**Primary metabolites in headless bodies of adult Drosophila melanogaster on a standard cornmeal diet**

Adult fruit flies were kept on a plain cornmeal diet, collected at four times across the day-night cycle (ZT4, ZT10, ZT16 and ZT22), and decapitated on dry ice. The remaining bodies were extracted for small polar and lipid-derived metabolites and profiled by untargeted gas chromatography–time-of-flight mass spectrometry after derivatization. The study set out to relate daily feeding rhythms to metabolites, especially those of the hexosamine pathway that supplies UDP-GlcNAc for protein O-GlcNAcylation.

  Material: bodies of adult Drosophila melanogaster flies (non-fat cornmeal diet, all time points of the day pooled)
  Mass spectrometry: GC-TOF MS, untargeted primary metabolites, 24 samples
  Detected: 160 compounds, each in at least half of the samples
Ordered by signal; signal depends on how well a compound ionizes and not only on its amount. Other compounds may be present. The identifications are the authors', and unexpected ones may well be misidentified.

1. Alanine
2. Proline
3. Glucose
4. Maltose
5. beta-Alanine
6. Ethanolamine
7. Leucine
8. Mannose
9. Fructose
10. Lactic acid
11. Pyroglutamic acid
12. Valine
13. Phosphate
14. Glycine
15. Ornithine
16. Pyruvic acid
17. Glycerol
18. Serine
19. Isoleucine
20. Glutamic acid
21. Xylitol
22. Sucrose
23. Histidine
24. Sorbitol
25. Methionine sulfoxide
26. Inosine
27. Threonine
28. Tryptophan
29. Lauric acid
30. myo-Inositol
31. Maltotriose
32. Stearic acid
33. Adenosine
34. Lysine
35. Sarcosine
36. Glycerol 3-phosphate
37. Phenylalanine
38. Methylmalonic acid
39. Uric acid
40. Cysteine
41. 3-Hydroxypropionic acid
42. Palmitoleic acid
43. Palmitic acid
44. Taurine
45. Sophorose
46. Methionine
47. Isomaltose
48. Uracil
49. 2-Hydroxyglutaric acid
50. Hypoxanthine
51. Myristic acid
52. Oleic acid
53. Inulotriose
54. Linolenic acid
55. Hexuronic acid
56. Glutamine
57. Linoleic acid
58. Gluconic acid
59. Pyrophosphate
60. Asparagine
61. Citric acid
62. Ribose
63. Glycerol 3-galactoside
64. AMP
65. Aspartic acid
66. Xanthine
67. Nicotinic acid
68. 4-Aminobutyric acid
69. 4-Hydroxybenzoic acid
70. Citrulline
71. Succinic acid
72. 2-Oxoglutaric acid
73. Adenine
74. N-Acetylhexosamine
75. Aminomalonic acid
76. Malic acid
77. Gluconic acid lactone
78. Cellobiose
79. MG 18:0
80. Fumaric acid
81. MG 16:0
82. 2-Aminobutyric acid
83. Pelargonic acid
84. CMP
85. Shikimic acid
86. beta-Sitosterol
87. Inosine monophosphate
88. Uridine
89. Phenylethylamine
90. Glucaric acid
91. 2-Ketoisocaproic acid
92. Palatinitol
93. Phosphoethanolamine
94. Galactinol
95. Maltitol
96. Arachidic acid
97. Erythritol
98. Nicotinamide
99. Benzoic acid
100. Ribitol
101. Xylulose
102. Glucose 6-phosphate
103. 1,3-Propanediol
104. Glucoheptulose
105. Glyceric acid
106. 2-Pyrrolidinone
107. 3-Aminoisobutyric acid
108. Guanosine
109. Xylose
110. Fructose 6-phosphate
111. Spermidine
112. Octadecanol
113. Urea
114. 3,6-Anhydrogalactose
115. Lyxitol
116. 1-Kestose
117. Ergosterol
118. Raffinose
119. Pantothenic acid
120. Melezitose
121. Tyrosine
122. Hydroxycarbamic acid
123. N-Acetylaspartic acid
124. Hexose 6-phosphate
125. Parabanic acid
126. Pseudouridine
127. Ribonic acid
128. Homoserine
129. Glycolic acid
130. Isothreonic acid
131. Threitol
132. UDP-N-acetylglucosamine
133. 2-Methylglyceric acid
134. Dehydroascorbic acid
135. 4-Hydroxybutyric acid
136. 3-Phosphoglyceric acid
137. Orotic acid
138. Glycerol 2-phosphate
139. N-Acetylmannosamine
140. Adipic acid
141. Lignoceric acid
142. Capric acid
143. Acetophenone
144. N-Acetylglutamic acid
145. Levodopa
146. Pipecolic acid
147. Gamma-tocopherol
148. Cysteinylglycine
149. Allantoic acid
150. Enolpyruvic acid
151. 4-Hydroxyhippuric acid
152. Inositol 4-phosphate
153. MG 14:0
154. Threonic acid
155. 3-Hydroxy-3-methylglutaric acid
156. Oxalic acid
157. Thymine
158. 2,5-Dihydroxypyrazine
159. Cholic acid
160. Glutaric acid

Alanine and proline lead the list, consistent with insects' heavy use of proline as a flight-muscle fuel and its interconversion with alanine, and beta-alanine, which insects use in cuticle sclerotization, is also high. Bodies include the gut and its contents, so dietary sugars such as maltose and maltotriose may partly reflect recently eaten food rather than tissue metabolites.